== Lipid differences between mouse bone marrow-derived and resident peritoneal macrophages (positive-ion mode) ==

Macrophages grown from mouse bone marrow in culture were compared with resident macrophages taken directly from the mouse peritoneal cavity, using untargeted reversed-phase lipidomics in positive-ion mode. The two populations differ in developmental origin and also in environment, since one is cultured in artificial medium and the other comes from living tissue.

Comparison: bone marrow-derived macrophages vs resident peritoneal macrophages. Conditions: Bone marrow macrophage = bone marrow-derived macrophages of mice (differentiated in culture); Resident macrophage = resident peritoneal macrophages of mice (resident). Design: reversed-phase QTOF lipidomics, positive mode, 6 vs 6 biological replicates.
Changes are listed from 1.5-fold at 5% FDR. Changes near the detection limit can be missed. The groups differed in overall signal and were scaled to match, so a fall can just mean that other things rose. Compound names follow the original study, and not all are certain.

Of 105 compounds compared, 33 were higher and 28 lower in “Bone marrow macrophage” than in “Resident macrophage”.

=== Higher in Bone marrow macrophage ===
compound	fold	same direction in
SM 40:1;O2	5.7-fold	6/6
Cer 40:1;O2	5.5-fold	6/6
PC 33:1	5-fold	6/6
Cer 42:1;O2	3.9-fold	6/6
PC 31:0	3.9-fold	6/6
PC 34:4	3.8-fold	6/6
SM 38:1;O2	3.7-fold	6/6
GlcCer 40:1;O2	3.6-fold	6/6
SM 32:1;O2	3.1-fold	6/6
SM 42:1;O2	2.9-fold	6/6
PC 35:1	2.8-fold	6/6
SM 41:2;O2	2.8-fold	6/6
PC P-38:3 or PC O-38:4	2.8-fold	6/6
SM 36:1;O2	2.7-fold	6/6
PC 30:0	2.5-fold	6/6
PC 33:0	2.5-fold	6/6
PC 36:5	2.4-fold	6/6
PC O-32:0	2.4-fold	6/6
GlcCer 42:1;O2	2.2-fold	6/6
LacCer 18:1;O2/16:0	2.2-fold	6/6
PC O-34:0	2-fold	6/6
PE O-40:6 or PE P-40:5	2-fold	6/6
Cer 18:1;O2/23:0	1.9-fold	5/5
PC 34:0	1.9-fold	6/6
PC P-40:3 or PC O-40:4	1.8-fold	6/6
PC P-42:5 or PC O-42:6	1.8-fold	6/6
TG 58:1	1.8-fold	6/6
PC P-40:4 or PC O-40:5	1.7-fold	6/6
SM 39:1;O2	1.7-fold	6/6
PC 38:4	1.7-fold	6/6
TG 60:2	1.5-fold	6/6
PE O-38:5	1.5-fold	6/6

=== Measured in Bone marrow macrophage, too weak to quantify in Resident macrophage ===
name	replicates detected
CE 20:4	6/6

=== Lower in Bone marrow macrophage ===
metabolite	fold	same direction in
LPC 18:0	7.1-fold	6/6
PC 38:3	6.8-fold	6/6
LPC 16:0	6.4-fold	6/6
TG 50:2	6-fold	6/6
PC 34:2	5.9-fold	6/6
TG 52:4	5.4-fold	6/6
PC 36:3	5.3-fold	6/6
TG 52:3	4.2-fold	6/6
PC 38:2	4-fold	6/6
TG 54:2	3.4-fold	6/6
TG 56:4	3.3-fold	3/3
TG 14:0_14:0_14:0	3.2-fold	4/4
TG 54:1	3.2-fold	6/6
TG 54:6	3.1-fold	6/6
TG 48:2	3-fold	3/3
Cholesterol	2.9-fold	6/6
SM 34:2;O2	2.9-fold	6/6
LPC 18:1	2.9-fold	6/6
PC O-34:2	2.8-fold	6/6
PC 36:2	2.8-fold	6/6
PC 40:6	2.7-fold	6/6
TG 50:1	2.6-fold	6/6
TG 48:1	2.4-fold	6/6
TG 54:4	2.3-fold	6/6
TG 56:2	2.3-fold	6/6
PC 38:6	2.2-fold	6/6
TG 46:0	2.1-fold	5/6
PC 36:4	2-fold	6/6

Saturated sphingolipids (SM, ceramide and glucosylceramide 40:1 and 42:1) and several saturated or odd-chain PCs are higher in bone marrow-derived macrophages. Lysophosphatidylcholines, linoleate-type PCs (PC 34:2, 36:2, 38:2) and many triacylglycerols are lower. Much of this likely reflects culture medium versus the peritoneal environment rather than cell lineage alone.